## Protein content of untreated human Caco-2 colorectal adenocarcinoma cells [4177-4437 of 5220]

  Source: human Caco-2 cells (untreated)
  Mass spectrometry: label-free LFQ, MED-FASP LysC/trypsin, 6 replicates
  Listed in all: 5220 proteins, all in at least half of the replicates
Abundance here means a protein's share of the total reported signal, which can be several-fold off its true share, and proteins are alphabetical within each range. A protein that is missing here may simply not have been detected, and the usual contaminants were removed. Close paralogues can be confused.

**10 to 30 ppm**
Kynurenine/alpha-aminoadipate aminotransferase, mitochondrial (AADAT); ATP-binding cassette sub-family C member 4 (ABCC4); ATP-binding cassette sub-family D member 1 (ABCD1); Peroxisomal acyl-coenzyme A oxidase 3 (ACOX3); Adhesion G-protein coupled receptor G7 (ADGRG7); Type-1 angiotensin II receptor-associated protein (AGTRAP); Allograft inflammatory factor 1-like (AIF1L); Dolichyl pyrophosphate Man9GlcNAc2 alpha-1,3-glucosyltransferase (ALG6); Serine/threonine-protein phosphatase 6 regulatory ankyrin repeat subunit A (ANKRD28); Ankyrin repeat domain-containing protein 40 (ANKRD40/ANKRD40CL); DNA dC->dU-editing enzyme APOBEC-3C (APOBEC3C); AT-rich interactive domain-containing protein 4B (ARID4B); Ubiquitin-like modifier-activating enzyme ATG7 (ATG7); BCAS3 microtubule associated cell migration factor (BCAS3); BLOC-1-related complex subunit 5 (BORCS5).
Bisphosphoglycerate mutase (BPGM); Bromodomain-containing protein 3 (BRD3); TATA-binding protein-associated factor 172 (BTAF1); Phospholipid transfer protein C2CD2L (C2CD2L); CDK5 and ABL1 enzyme substrate 2 (CABLES2); Caskin-2 (CASKIN2); G2/mitotic-specific cyclin-B1 (CCNB1); Cyclin-dependent kinase 4 (CDK4); Cocaine esterase (CES2); Cofilin-2 (CFL2); Charged multivesicular body protein 3 (CHMP3); Chloride intracellular channel protein 5 (CLIC5); Metal transporter CNNM2 (CNNM2); Cleavage and polyadenylation specificity factor subunit 4 (CPSF4); Cytoplasmic FMR1-interacting protein 2 (CYFIP2).
DDB1- and CUL4-associated factor 13 (DCAF13); DDB1- and CUL4-associated factor 6 (DCAF6); Endoribonuclease Dicer (DICER1); DmX-like protein 1 (DMXL1); Protein ecdysoneless homolog (ECD); Ephrin-A1 (EFNA1); Etoposide-induced protein 2.4 homolog (EI24); Band 4.1-like protein 4B (EPB41L4B); General transcription and DNA repair factor IIH helicase/translocase subunit XPB (ERCC3); Coagulation factor VII (F7); Glycosaminoglycan xylosylkinase (FAM20B); Glutamine amidotransferase-like class 1 domain-containing protein 1 (GATD1); Glycine amidinotransferase, mitochondrial (GATM); Gem-associated protein 2 (GEMIN2); Nucleolar GTP-binding protein 2 (GNL2).
G-protein coupled receptor 39 (GPR39); GRIP1-associated protein 1 (GRIPAP1); Gasdermin-D (GSDMD); Transcription initiation factor IIB (GTF2B); Intracellular hyaluronan-binding protein 4 (HABP4); Histone deacetylase 2 (HDAC2); Probable helicase with zinc finger domain (HELZ); Heat shock protein beta-1 (HSPB1); Chromatin-remodeling ATPase INO80 (INO80); Interferon regulatory factor 9 (IRF9); Kinesin light chain 3 (KLC3); Phosphatidate phosphatase LPIN2 (LPIN2); Epididymis-specific alpha-mannosidase (MAN2B2); Microtubule-associated protein 1 light chain 3 beta (MAP1LC3B/MAP1LC3B2/MAP1LC3A); S-adenosylmethionine synthase isoform type-1 (MAT1A).
Nucleotidyltransferase MB21D2 (MB21D2); Methyl-CpG-binding domain protein 3 (MBD3); Mediator of RNA polymerase II transcription subunit 14 (MED14); Mediator of RNA polymerase II transcription subunit 20 (MED20); Beta-1,4-mannosyl-glycoprotein 4-beta-N-acetylglucosaminyltransferase (MGAT3); Calcium uptake protein 1, mitochondrial (MICU1); Mitochondrial dynamics protein MIEF1 (MIEF1); Ubiquitin carboxyl-terminal hydrolase MINDY-1 (MINDY1); MORC family CW-type zinc finger protein 3 (MORC3); DNA-3-methyladenine glycosylase (MPG); Large ribosomal subunit protein uL15m (MRPL15); Large ribosomal subunit protein bL21m (MRPL21); Large ribosomal subunit protein bL28m (MRPL28); Large ribosomal subunit protein bL32m (MRPL32); Large ribosomal subunit protein mL50 (MRPL50).
Condensin complex subunit 1 (NCAPD2); NHL repeat-containing protein 3 (NHLRC3); Nucleolar complex protein 4 homolog (NOC4L); Nucleolar protein 11 (NOL11); Polynucleotide 5'-hydroxyl-kinase NOL9 (NOL9); Oxysterol-binding protein-related protein 9 (OSBPL9); OTU domain-containing protein 4 (OTUD4); Poly(ADP-ribose) glycohydrolase (PARG); Protein mono-ADP-ribosyltransferase PARP4 (PARP4); Pericentriolar material 1 protein (PCM1); PHD finger-like domain-containing protein 5A (PHF5A); PHD finger protein 6 (PHF6); Histone lysine demethylase PHF8 (PHF8); Phospholipase D1 (PLD1); Polyisoprenoid diphosphate/phosphate phosphohydrolase PLPP6 (PLPP6).
Phospholipid scramblase 1 (PLSCR1); DNA-directed RNA polymerases I and III subunit RPAC1 (POLR1C); DNA-directed RNA polymerase III subunit RPC1 (POLR3A); Serine/threonine-protein phosphatase 4 regulatory subunit 3B (PPP4R3B); 5'-AMP-activated protein kinase catalytic subunit alpha-2 (PRKAA2); Endothelial protein C receptor (PROCR); Prostasin (PRSS8); Proteasome subunit beta type-10 (PSMB10); Pumilio homolog 2 (PUM2); tRNA pseudouridine synthase-like 1 (PUSL1); Periodic tryptophan protein 1 homolog (PWP1); RAF proto-oncogene serine/threonine-protein kinase (RAF1); Ral GTPase-activating protein subunit alpha-1 (RALGAPA1); Retinoblastoma-binding protein 5 (RBBP5); RBBP8 N-terminal-like protein (RBBP8NL).
RNA-binding protein 33 (RBM33); RCC1 domain-containing protein 1 (RCCD1); Reticulocalbin-2 (RCN2); Arginine/serine-rich coiled-coil protein 2 (RSRC2); Protein scribble homolog (SCRIB); Protein SDA1 homolog (SDAD1); SH3 and multiple ankyrin repeat domains protein 2 (SHANK2); Tyrosine-protein phosphatase non-receptor type substrate 1 (SIRPA/SIRPB1); Solute carrier family 25 member 16 (SLC25A16); Mitochondrial glutamate carrier 1 (SLC25A22); Solute carrier family 25 member 36 (SLC25A36); Proton-coupled zinc antiporter SLC30A5 (SLC30A5); Structural maintenance of chromosomes protein 2 (SMC2); Nonsense-mediated mRNA decay factor SMG8 (SMG8); Sterol O-acyltransferase 2 (SOAT2).
Steroid receptor RNA activator 1 (SRA1); Serine/threonine-protein kinase 38 (STK38); E3 ubiquitin-protein ligase CHIP (STUB1); Syntaxin-5 (STX5); Serine/threonine-protein kinase TAO1 (TAOK1); Transcription elongation factor A protein-like 4 (TCEAL4); Transcription factor 20 (TCF20); Ribosome quality control complex subunit TCF25 (TCF25); Trafficking protein particle complex subunit 10 (TRAPPC10); E3 ubiquitin-protein ligase TRIM71 (TRIM71); Thyroid receptor-interacting protein 11 (TRIP11); CCA tRNA nucleotidyltransferase 1, mitochondrial (TRNT1); TSC22 domain family protein 1 (TSC22D1); Testis-specific Y-encoded-like protein 1 (TSPYL1); TELO2-interacting protein 1 homolog (TTI1).
Tubulin alpha-1A chain (TUBA1A/TUBA3D/TUBA3C/…); Gamma-taxilin (TXLNG); Ubiquitin carboxyl-terminal hydrolase 22 (USP22/USP27X); Visinin-like protein 1 (VSNL1); Vesicle transport through interaction with t-SNAREs homolog 1B (VTI1B); WD repeat domain phosphoinositide-interacting protein 1 (WIPI1); E3 ubiquitin-protein ligase XIAP (XIAP); Zinc finger and BTB domain-containing protein 4 (ZBTB4); Zinc finger CCHC domain-containing protein 3 (ZCCHC3); Zinc finger CCCH-type with G patch domain-containing protein (ZGPAT); Zinc finger protein 652 (ZNF652/ZBTB47).

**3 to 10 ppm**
L-aminoadipate-semialdehyde dehydrogenase-phosphopantetheinyl transferase (AASDHPPT); Protein AATF (AATF); Adhesion G-protein coupled receptor G6 (ADGRG6); RAC-beta serine/threonine-protein kinase (AKT2); Alsin (ALS2); Rho guanine nucleotide exchange factor 2 (ARHGEF2); AT-rich interactive domain-containing protein 1B (ARID1B); AT-rich interactive domain-containing protein 3B (ARID3B).
Phospholipid-transporting ATPase IF (ATP11B); Bromodomain-containing protein 2 (BRD2); Uncharacterized protein C1orf122 (C1orf122); Calpain-7 (CAPN7); Caspase-8 (CASP8); E3 SUMO-protein ligase CBX4 (CBX4); Coiled-coil domain-containing protein 117 (CCDC117); Monocyte differentiation antigen CD14 (CD14).
CCAAT/enhancer-binding protein beta (CEBPB); Centrosomal protein of 170 kDa protein B (CEP170B); CGG triplet repeat-binding protein 1 (CGGBP1); Charged multivesicular body protein 7 (CHMP7); Claudin domain-containing protein 1 (CLDND1); Protein CREG1 (CREG1); CXXC-type zinc finger protein 1 (CXXC1); Cytochrome P450 3A5 (CYP3A5).
Deoxycytidine kinase (DCK); ATP-dependent RNA helicase DDX51 (DDX51); DENN domain-containing protein 4C (DENND4C); Dystrophin (DMD); Dedicator of cytokinesis protein 9 (DOCK9); Protein DPCD (DPCD); Thymidylate kinase (DTYMK); Histone-lysine N-methyltransferase EHMT1 (EHMT1).
Ephrin type-B receptor 4 (EPHB4); Protein farnesyltransferase subunit beta (FNTB); Guanylate-binding protein 1 (GBP1); mRNA export factor GLE1 (GLE1); Glycosyltransferase 8 domain-containing protein 1 (GLT8D1); Glycine N-acyltransferase (GLYAT); Protein Aster-B (GRAMD1B); GRAM domain-containing protein 2B (GRAMD2B).
General transcription factor IIH subunit 4 (GTF2H4); Translation factor GUF1, mitochondrial (GUF1); High mobility group nucleosome-binding domain-containing protein 5 (HMGN5); Phosphatidylinositide phosphatase SAC2 (INPP5F); Integrator complex subunit 12 (INTS12); Interferon regulatory factor 2-binding protein 1 (IRF2BP1); Bifunctional arginine demethylase and lysyl-hydroxylase JMJD6 (JMJD6); Lysine-specific demethylase 4B (KDM4B).
Putative monooxygenase p33MONOX (KIAA1191); Kinesin-like protein KIFC1 (KIFC1); Protein KTI12 homolog (KTI12); Latent-transforming growth factor beta-binding protein 3 (LTBP3); Putative RNA-binding protein Luc7-like 1 (LUC7L); Mannosyl-oligosaccharide 1,2-alpha-mannosidase IA (MAN1A1); Alpha-mannosidase 2x (MAN2A2); Methylmalonyl-CoA epimerase, mitochondrial (MCEE).
Mediator of RNA polymerase II transcription subunit 12 (MED12); Mediator of RNA polymerase II transcription subunit 15 (MED15); Mediator of RNA polymerase II transcription subunit 16 (MED16); Mediator of RNA polymerase II transcription subunit 30 (MED30); Menin (MEN1); Mesoderm induction early response protein 1 (MIER1); Large ribosomal subunit protein uL16m (MRPL16); Large ribosomal subunit protein mL65 (MRPS30).
RNA-binding protein Musashi homolog 2 (MSI2); Nuclear distribution protein nudE homolog 1 (NDE1); Sialidase-3 (NEU3); Glucocorticoid receptor (NR3C1); Bis(5'-nucleosyl)-tetraphosphatase [asymmetrical] (NUDT2); Mitochondrial coenzyme A diphosphatase NUDT8 (NUDT8); PRKC apoptosis WT1 regulator protein (PAWR); Programmed cell death protein 2-like (PDCD2L).
Prefoldin subunit 4 (PFDN4); Patatin-like phospholipase domain-containing protein 2 (PNPLA2); DNA-directed RNA polymerase II subunit GRINL1A, isoforms 4/5 (POLR2M); DNA-directed RNA polymerase III subunit RPC4 (POLR3D); DNA-directed RNA polymerase III subunit RPC5 (POLR3E); Protein kinase C zeta type (PRKCZ); Phosphoribosyl pyrophosphate synthase-associated protein 1 (PRPSAP1); Gamma-secretase subunit PEN-2 (PSENEN).
Pumilio homolog 3 (PUM3); RNA guanine-N7 methyltransferase-activating subunit-like protein (RAMACL/RAMAC); Ras GTPase-activating protein nGAP (RASAL2); Ras association domain-containing protein 7 (RASSF7); RNA binding protein fox-1 homolog 2 (RBFOX2); Oligoribonuclease, mitochondrial (REXO2); Antiviral innate immune response receptor RIG-I (RIGI); Ribonuclease P protein subunit p25 (RPP25).
Regulation of nuclear pre-mRNA domain-containing protein 2 (RPRD2); Protein strawberry notch homolog 1 (SBNO1); Stearoyl-CoA desaturase (SCD); SH3 domain-containing YSC84-like protein 1 (SH3YL1); Signal-induced proliferation-associated 1-like protein 1 (SIPA1L1); Solute carrier family 25 member 44 (SLC25A44); UDP-N-acetylglucosamine transporter (SLC35A3); Sugar transporter SWEET1 (SLC50A1).
Cationic amino acid transporter 2 (SLC7A2); Pre-mRNA-splicing factor SLU7 (SLU7); Nonsense-mediated mRNA decay factor SMG9 (SMG9); Msx2-interacting protein (SPEN); Mitochondrial inner membrane m-AAA protease component paraplegin (SPG7); Calcium-responsive transactivator (SS18L1); SURP and G-patch domain-containing protein 2 (SUGP2); Synaptogyrin-1 (SYNGR1).
Transcription initiation factor TFIID subunit 7 (TAF7); Transcription elongation factor, mitochondrial (TEFM); Transmembrane protein 209 (TMEM209); Transmembrane protein 51 (TMEM51); TRAF2 and NCK-interacting protein kinase (TNIK); Activating signal cointegrator 1 (TRIP4); tRNA (uracil-5-)-methyltransferase homolog A (TRMT2A); Vesicle-associated membrane protein 7 (VAMP7).
WD repeat-containing protein 20 (WDR20); DNA repair protein XRCC1 (XRCC1); NFX1-type zinc finger-containing protein 1 (ZNFX1).